Mus musculus Slc27a1 (Long-chain fatty acid transport protein 1)

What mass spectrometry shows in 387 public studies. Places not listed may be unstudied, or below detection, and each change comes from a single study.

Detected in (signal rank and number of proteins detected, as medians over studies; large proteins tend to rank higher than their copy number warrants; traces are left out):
gonadal adipose tissue — rank 210 of 6400 (1 study)
adipose tissue — rank 220 of 6500 (1 study)
subcutaneous white adipose tissue — rank 260 of 6100 (3 studies, 250 to 280)
gonadal white adipocytes — rank 340 of 7600 (1 study)
subcutaneous adipose tissue — rank 340 of 6200 (2 studies, 180 to 510)
astrocytes — rank 440 of 6800 (2 studies, 290 to 600)
mini-oocytes — rank 460 of 6000 (1 study)
visceral adipose tissue — rank 570 of 6300 (2 studies, 340 to 800)
epididymal white adipose tissue — rank 510 of 4800 (5 studies, 200 to 1000)
soleus muscle — rank 670 of 4200 (7 studies, 250 to 1600)
left ventricle — rank 800 of 4700 (6 studies, 340 to 1400)
right ventricle — rank 820 of 4800 (4 studies, 640 to 1300)
sperm — rank 790 of 4200 (1 study)
dentate gyrus — rank 900 of 4700 (1 study)
cortex — rank 1100 of 6700 (1 study)
brown adipose tissue — rank 840 of 3800 (12 studies, middle half 650 to 1100)
spinal cord stem cell cultures — rank 1000 of 4900 (1 study)
hippocampal neurons — rank 1200 of 7300 (2 studies, 1200 to 1300)
triceps brachii muscle — rank 660 of 2000 (1 study)
mixed forebrain culture — rank 870 of 3300 (1 study)
diaphragm — rank 1200 of 6100 (1 study)
heart — rank 940 of 3700 (32 studies, middle half 780 to 1300)
nucleus pulposus — rank 1000 of 4300 (1 study)
heart infarct border zone — rank 860 of 2900 (1 study)
brain endothelial cells — rank 1000 of 4300 (5 studies, 750 to 1600)
heart left ventricle — rank 910 of 3200 (6 studies, 640 to 1500)
gonadal white adipose tissue — rank 530 of 1000 (1 study)
gastrocnemius muscle — rank 900 of 3100 (6 studies, 600 to 1600)
cardiomyocytes — rank 700 of 1800 (3 studies, 580 to 760)
neural retina — rank 1300 of 6200 (2 studies, 1300 to 1400)
dorsal root ganglion — rank 1500 of 7900 (3 studies, 1400 to 1800)
right atrium — rank 1300 of 5500 (2 studies, 800 to 1700)
left atrium — rank 1300 of 5300 (2 studies, 870 to 1700)
sciatic nerve — rank 1400 of 6400 (5 studies, 1400 to 2200)
skeletal muscle fibers — rank 710 of 1500 (3 studies, 220 to 920)
muscle — rank 1100 of 3500 (2 studies, 600 to 1600)
skeletal muscle — rank 1100 of 3300 (15 studies, middle half 950 to 1600)
thalamus — rank 1800 of 8800 (1 study)
tibialis anterior muscle — rank 1000 of 2400 (2 studies, 840 to 1200)
cortical GFP-negative cells — rank 1300 of 3900 (2 studies)
cerebellum — rank 1500 of 5500 (9 studies, middle half 1400 to 1800)
retina — rank 1400 of 4500 (10 studies, middle half 1300 to 1500)
thoracic aorta — rank 1900 of 7900 (1 study)
frontal cortex — rank 1700 of 5400 (2 studies, 1600 to 1800)
quadriceps muscle — rank 1300 of 3100 (3 studies, 1200 to 1700)
rectus femoris muscle — rank 1200 of 2700 (1 study)
testis — rank 1800 of 5500 (8 studies, middle half 1300 to 2200)
forebrain — rank 2100 of 7600 (1 study)
ovary — rank 2000 of 6900 (2 studies, 1900 to 2200)
full-grown oocytes — rank 1500 of 3800 (2 studies, 890 to 2200)
spinal cord neural stem cells — rank 1900 of 5400 (1 study)
cortical astrocytes — rank 2100 of 6500 (1 study)
aorta — rank 1700 of 4200 (2 studies, 1500 to 2000)
cerebral cortex — rank 2000 of 5600 (12 studies, middle half 1700 to 2500)
skin — rank 2000 of 5400 (2 studies, 1800 to 2200)
Y1 cells — rank 1600 of 3400 (1 study)
olfactory bulb — rank 2100 of 5200 (2 studies, 1600 to 2500)
nucleus accumbens — rank 2100 of 5400 (1 study)
liver-recruited macrophages — rank 2000 of 4600 (1 study)
brain — rank 2300 of 5800 (33 studies, middle half 1900 to 2700)
hypothalamus — rank 2400 of 6300 (5 studies, 2200 to 3300)
round spermatids — rank 2500 of 7000 (1 study)
muscle-tendon junction — rank 1800 of 3400 (1 study)
cultured microglia — rank 2600 of 7000 (1 study)
submandibular gland — rank 1900 of 3900 (1 study)
tendon — rank 1900 of 3600 (1 study)
spinal cord — rank 1800 of 3400 (4 studies, 360 to 2000)
hippocampus — rank 2200 of 4700 (32 studies, middle half 1800 to 2500)
pancreas — rank 2700 of 7400 (2 studies, 2200 to 3300)
alveolar type 2 cells — rank 1900 of 3700 (1 study)
cortical neurons — rank 2300 of 5500 (6 studies, 1800 to 4900)
kidney tubules — rank 2500 of 6100 (2 studies, 2200 to 2800)
brainstem — rank 2300 of 5000 (2 studies, 1900 to 2600)
neural stem cells — rank 2600 of 6500 (2 studies, 1000 to 4200)
prefrontal cortex — rank 2600 of 6200 (3 studies, 1900 to 2700)
aortic root — rank 1600 of 2400 (1 study)
bone marrow-derived macrophages — rank 2600 of 6200 (8 studies, middle half 2400 to 3100)
pancreatic islets — rank 3100 of 8400 (3 studies, 2100 to 3300)
sublingual gland — rank 2100 of 3900 (1 study)
late 1-cell embryo — rank 2400 of 5200 (2 studies, 2000 to 2900)
superior mesenteric artery — rank 1700 of 2400 (1 study)
circle of Willis — rank 2200 of 4000 (1 study)
macrophages — rank 2600 of 5500 (2 studies, 2000 to 3200)
lung fibroblasts — rank 2900 of 7100 (1 study)
corpus callosum — rank 2500 of 5100 (2 studies, 2100 to 2900)
kidney — rank 2700 of 5700 (19 studies, middle half 2200 to 3300)
microglia — rank 2800 of 6000 (9 studies, middle half 2200 to 3100)
thymus — rank 3200 of 7900 (2 studies, 2900 to 3400)
ventral tegmental area — rank 2000 of 3200 (1 study)
glomerulus — rank 3100 of 7200 (2 studies, 2200 to 3900)
striatum — rank 2800 of 6100 (6 studies, 1700 to 3400)
inhibitory forebrain neurons — rank 2200 of 3800 (1 study)
late 2-cell embryo — rank 2700 of 5200 (2 studies, 2400 to 3000)
cortico-hippocampal neurons — rank 2400 of 3800 (1 study)
MII oocytes — rank 2800 of 5200 (2 studies, 2200 to 3400)
spinal cord macrophages — rank 3600 of 8400 (1 study)
pluripotent stem cells — rank 3300 of 7000 (1 study)
large intestine — rank 3400 of 7300 (1 study)
podocytes — rank 3500 of 7400 (1 study)
forebrain excitatory neurons — rank 2700 of 4700 (1 study)
preosteoclasts — rank 3000 of 5600 (1 study)
dentate gyrus granule cell layer — rank 2500 of 3700 (1 study)
oocytes — rank 2500 of 3700 (3 studies, 1500 to 2500)
stomach — rank 3600 of 7700 (3 studies, 2700 to 3900)
NSC-34 cells — rank 3300 of 6300 (1 study)
intestinal crypts — rank 2700 of 4100 (1 study)
colon epithelium (Mus musculus with Citrobacter rodentium) — rank 3400 of 6300 (1 study)
cortical neurons (Mus musculus with West Nile virus) — rank 3000 of 4800 (1 study)
Paneth cells (Mus musculus with Salmonella enterica) — rank 3000 of 4600 (1 study)
embryo head — rank 3800 of 7400 (1 study)
paw skin — rank 3800 of 6900 (2 studies, 3700 to 3800)
embryonic fibroblasts — rank 4200 of 8500 (2 studies, 3800 to 4700)
lung — rank 3800 of 6600 (11 studies, middle half 3100 to 4000)
spermatogonia — rank 4000 of 7300 (1 study)
colon epithelial cells — rank 3700 of 6200 (2 studies, 3300 to 4100)
hepatocytes — rank 4000 of 7100 (2 studies, 3900 to 4000)
spleen — rank 4300 of 8200 (6 studies, 1200 to 5900)
Paneth cells — rank 3200 of 4600 (1 study)
midbrain — rank 3400 of 5100 (1 study)
colon — rank 4400 of 8200 (4 studies, 1000 to 5200)
intestinal epithelial cells — rank 4100 of 7300 (1 study)
embryonic stem cells — rank 4100 of 7200 (2 studies)
fibroblasts — rank 4400 of 7900 (1 study)
small intestine — rank 4100 of 6900 (1 study)
C2C12 cells — rank 4200 of 7200 (1 study)
liver — rank 3900 of 6000 (17 studies, middle half 2700 to 4500)
IMG microglial cells — rank 4400 of 7700 (2 studies, 4200 to 4500)
spermatocytes — rank 4200 of 7000 (1 study)
immortalized bone marrow-derived macrophages — rank 4100 of 6300 (1 study)
mammary xenograft tumor (Homo sapiens with Mus musculus) — rank 4700 of 8300 (1 study)
bone marrow — rank 4600 of 7600 (2 studies, 4000 to 5200)
CD8+ T cells — rank 4700 of 7700 (1 study)
hepatoma cells — rank 5000 of 8600 (1 study)
NIH-3T3 cells — rank 4500 of 6800 (1 study)
glomeruli — rank 5500 of 9700 (1 study)
mast cells — rank 4500 of 6600 (1 study)
primary neurons — rank 5600 of 9200 (1 study)
intestine — rank 5600 of 8000 (1 study)

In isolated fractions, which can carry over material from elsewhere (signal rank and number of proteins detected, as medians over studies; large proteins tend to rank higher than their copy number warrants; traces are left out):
gonadal white adipocytes, culture medium — rank 260 of 6900 (1 study)
adipocytes, extracellular vesicles — rank 190 of 1800 (1 study)
skeletal muscle, integral membranes — rank 160 of 1100 (1 study)
heart, integral membranes — rank 180 of 1100 (1 study)
brown adipose tissue, mitochondria — rank 430 of 2900 (2 studies, 220 to 640)
urinary bladder, integral membranes — rank 390 of 1800 (1 study)
gastrocnemius muscle, soluble fraction — rank 600 of 4300 (1 study)
heart, membranes — rank 650 of 3800 (2 studies, 620 to 680)
heart, mitochondria — rank 550 of 2500 (2 studies, 540 to 560)
retina, membranes — rank 770 of 4200 (1 study)
lung, integral membranes — rank 580 of 2200 (1 study)
intestine, integral membranes — rank 560 of 1900 (1 study)
heart, decellularized extracellular matrix — rank 690 of 2600 (1 study)
brain, membranes — rank 910 of 3900 (3 studies, 870 to 980)
heart left ventricle, soluble fraction — rank 930 of 3800 (1 study)
hippocampus, synaptosomes — rank 880 of 3000 (1 study)
cerebral cortex, synaptoneurosomes — rank 1600 of 8600 (1 study)
cerebral cortex, synaptosomes — rank 1400 of 4800 (1 study)
brain microvessels, microvascular fragments — rank 2000 of 9100 (1 study)
mesothelial cells, membranes — rank 1700 of 6000 (1 study)

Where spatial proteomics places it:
endoplasmic reticulum and golgi apparatus (UniProt gives cell membrane and mitochondrion) — E14TG2a cells
endoplasmic reticulum (UniProt gives cell membrane and mitochondrion) — cortical neurons

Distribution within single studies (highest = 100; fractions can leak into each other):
kidney 100
late 1-cell embryo 100, MII oocytes 96, late 2-cell embryo 75, 4-cell embryo 70, down to blastocyst 37
cultured microglia 100, microglia 60, BV-2 cells 7
brain 100, kidney 83, liver 38
gonadal adipose tissue 100, subcutaneous white adipose tissue 85, skeletal muscle 14, heart 14, down to kidney 3
sciatic nerve 100, dorsal root ganglion 96, dorsal spinal cord 69, paw skin 21
fractions of neural stem cells: nucleus 100, whole 55, cytosol 15

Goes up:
TLR9 ligand added vs none, in wild-type B cells stimulated with anti-IgM and anti-CD40 [splenic CD23+ B cells from mice, purified and stimulated in vitro]: 1.9× (n=4)
TLR9 ligand added vs none, in Rock1 knockout B cells stimulated with anti-IgM and anti-CD40 [splenic CD23+ B cells from mice, purified and stimulated in vitro]: 1.8× (n=4)
voluntary wheel running vs sedentary, female mice at ZT16 [biceps femoris muscle of young mice]: 1.7× (n=3)
adenine-induced chronic kidney disease vs control diet, both vehicle-treated [tibial bone marrow of adult male C57BL/6JCrl mice]: 1.7× (n=5)
Compound 27 Elovl1 inhibitor (5 days) vs vehicle [cytoplasmic fraction of bone marrow cells from INR leukemic mice co-cultured with bone marrow endothelial cells]: 1.7× (n=3)
Compound 27 Elovl1 inhibitor (7 days) vs vehicle [membrane fraction of bone marrow cells from INR leukemic mice co-cultured with bone marrow endothelial cells]: 1.5× (n=3)
Elp3 knockout vs control, both with 50 nM rapamycin [mouse EPP2 pancreatic cancer cells with doxycycline-induced Cas9]: 1.8× (n=5)
50 nM rapamycin (40 h) vs DMSO in Ctu1 knockout cells [mouse EPP2 pancreatic cancer cells with doxycycline-induced Cas9]: 2.5× (n=5)
50 nM rapamycin (40 h) vs DMSO in Elp3 knockout cells [mouse EPP2 pancreatic cancer cells with doxycycline-induced Cas9]: 2.4× (n=5)
Mycobacterium tuberculosis infection (MOI 5, 24 h) vs uninfected [J774.2 mouse macrophage cells]: 1.6× (n=3)
4 weeks vs 1 week of age [kidney of C57BL/6J mice]: 1.6× (n=10)
Coasy ASO vs control ASO, both on CDAHFD [liver of mice]: 2.1× (n=6)
IMT vs vehicle, both on a high-fat diet [ultrapure mitochondria isolated from liver of adult male C57BL/6N mice on a high-fat diet]: 2.6× (n=3)
4F mini-oocytes (day 21) vs in vivo fully grown oocytes [oocyte-like cells (mini-oocytes) induced in culture from mouse embryonic stem cells vs fully grown oocytes collected from ovaries of mice]: 2.2× (n=3)
8F mini-oocytes (day 21) vs in vivo fully grown oocytes [oocyte-like cells (mini-oocytes) induced in culture from mouse embryonic stem cells vs fully grown oocytes collected from ovaries of mice]: 1.8× (n=3)
CAG-TFAM overexpression vs control [skeletal muscle of C57BL/6N mice]: 3.9× (n=4)
cligosiban vs vehicle gel, both with imiquimod [back skin of adult mice]: 1.5× (n=6)
zygotene vs leptotene spermatocytes [sorted male germ cells from mouse testis]: 1.9× (n=3)
early pachytene vs zygotene spermatocytes [sorted male germ cells from mouse testis]: 2.8× (n=3)
cold (5 °C) vs thermoneutral (30 °C), 3 weeks [subcutaneous white adipose tissue of male C57BL/6J mice]: 3× (n=5)
hypoxia vs normoxia, wild type [murine T cells]: 1.6× (n=4)
Mov10l1 conditional knockout vs littermate control [testes of adult mice]: 1.7× (n=5)

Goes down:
obese vs lean mice, ultracentrifugation-isolated AdEVs [adipocyte-derived extracellular vesicles from epididymal white adipose tissue of male C57BL/6J mice, isolated by ultracentrifugation]: 2.1× (n=4)
LPS and IL-4 (24 h) vs naive [CD19+ B cells sorted from lymph nodes of adult C57BL/6 mice]: 5.8× (n=3)
bispecific anti-sclerostin/DKK1 antibody vs vehicle, in chronic kidney disease mice [tibial bone marrow of adult male C57BL/6JCrl mice]: 1.8× (n=5)
12 weeks high-fat diet vs chow diet, in wild type [brown adipose tissue of mice]: 1.7× (n=4)
DSS colitis day 10 vs healthy [decellularized extracellular matrix of colon from mice]: 1.8× (n=5)
DSS colitis day 80 vs healthy [decellularized extracellular matrix of colon from mice]: 3.5× (n=5)
wild-type C. rodentium-attached cells (6 dpi) vs uninfected [EpCAM+ colonic epithelial cells sorted from distal colon of C57BL/6 mice]: 1.6× (n=3)
CRM12 C. rodentium-attached cells (6 dpi) vs uninfected [EpCAM+ colonic epithelial cells sorted from distal colon of C57BL/6 mice]: 1.5× (n=3)
48 h of epiblast-like cell induction vs untreated [mouse embryonic stem cells (E14TG2a) differentiated towards epiblast-like cells]: 2× (n=4)
4 weeks high-fat diet then 4 weeks chow vs 8 weeks regular chow [epididymal visceral white adipose tissue of mice]: 1.8× (n=5)
medium from Atg7 knockout adipocytes vs medium from wild type adipocytes, both on high-fat diet [medium conditioned for 24 h by gonadal white adipose tissue adipocytes from high-fat-diet-fed mice]: 4× (n=4)
Bud23 knockout (Mck-Cre) vs Cre-negative littermate control [hearts of 26-day-old Bud23 fl/fl mice]: 2× (n=3)
Ssbp1 knockout vs control [ultrapure mitochondria isolated from hearts of 17-week-old mice]: 1.4× (n=5)
heterozygous Chchd10 mutant knock-in vs wild type [heart tissue of mice]: 1.9× (n=4)
Lrpprc knockout vs control at 7 weeks of age [Percoll-purified mitochondria from hearts of mice]: 1.5× (n=4)
high-fat diet-induced obesity vs chow-fed control [inguinal white adipose tissue of adult male C57BL/6J mice]: 1.7× (n=5)
wild-type Citrobacter rodentium infection vs uninfected [intestinal epithelial cells isolated from the colon of mice]: 1.3× (n=2)
hepatocyte Tsc1 knockout with RagA GTP vs wild type [livers of adult female mice after 24 h fasting]: 1.7× (n=4)
liver-specific Lonp1 knockout vs wild type [liver of mice]: 1.8× (n=3)
heat stress vs control [mouse RAW264.7 macrophage cells]: 1.7× (n=3)
Pkp2 conditional knockout vs control [right ventricle of mice]: 1.9× (n=5)
chronic hypoxia vs standard chow diet (normoxia) [right ventricle of adult mice]: 1.6× (n=4)
homozygous R349P desmin knock-in vs wild type, type I fibers [laser-microdissected type I fibers of soleus and tibialis anterior muscle from mice]: 4× (n=3)
smooth muscle-specific LRP1 knockout vs wild type [superior mesenteric artery of 14-week-old mice]: quantified only in wild type (n=4)

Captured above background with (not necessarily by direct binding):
astrocyte TurboID endfoot pull-down vs tdTomato control pull-down, both LPS-injected [streptavidin pull-downs of biotinylated proteins from isolated cortical blood vessels of adult mice with astrocyte-specific AAV expression]: quantified only in TurboID LPS (n=3)

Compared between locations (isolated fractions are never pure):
isolated brain endothelial cells vs full brain tissue [Mus musculus]: 2.2× higher (n=4)
GFP-positive interneurons vs GFP-negative cells, both from sham mice [Mus musculus]: 3× lower (n=6)
GFP-positive interneurons vs GFP-negative cells, both sham [Mus musculus]: 5.9× lower (n=6)
kidney vs liver, ZT4 [Mus musculus nuclear extract]: 2.9× higher (n=3)
kidney vs liver, ZT7 [Mus musculus nuclear extract]: 3.7× higher (n=3)
kidney vs liver, ZT10 [Mus musculus nuclear extract]: 4.7× higher (n=3)
liver vs brain [Mus musculus]: 2.7× lower (n=2)
lung vs kidney [Mus musculus]: quantified only in kidney (n=3)
lung vs liver, ZT7 [Mus musculus nuclear extract]: 3.3× higher (n=3)
nucleus vs whole cell input [mouse neural stem cells]: 1.8× higher (n=4)
nucleus vs cytosol [mouse neural stem cells]: 6.6× higher (n=4)
pDC vs cDC1 [Mus musculus]: quantified only in pDC (n=4)
pDC vs cDC2 [Mus musculus]: 6× higher (n=4)
right atrium vs right ventricle [heart tissue of mice]: 1.8× lower (n=3)
type IIb vs type I fibers [myosin-heavy-chain-immunolabeled, laser-microdissected skeletal muscle fibers from soleus and tibialis anterior of wild-type mice]: 3.1× lower (n=15)
type IIx vs type I fibers [myosin-heavy-chain-immunolabeled, laser-microdissected skeletal muscle fibers from soleus and tibialis anterior of wild-type mice]: 1.5× lower (n=13)
type IIx vs type IIb fibers [myosin-heavy-chain-immunolabeled, laser-microdissected skeletal muscle fibers from soleus and tibialis anterior of wild-type mice]: 1.8× higher (n=13)

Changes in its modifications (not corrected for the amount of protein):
S468 phosphorylation (Q60714): dexamethasone vs untreated, both insulin-stimulated [mouse 3T3-L1 adipocytes differentiated in culture]: 2.1× lower (n=4)
S468 phosphorylation (Q60714): HBSS starvation (1 h) vs fed DMEM, in ULK1-re-expressing cells [ULK1/ULK2 double knockout mouse embryonic fibroblasts]: 2.1× lower (n=5)
T472 phosphorylation (Q60714): dexamethasone vs untreated, both unstimulated [mouse 3T3-L1 adipocytes differentiated in culture]: 3.6× lower (n=4)
Y466 phosphotyrosine (Q60714): Fgfr2 lacking exon 18 vs full-length Fgfr2 [mouse NMuMG mammary epithelial cells stably expressing the indicated construct]: quantified only in Fgfr2-FL (n=3)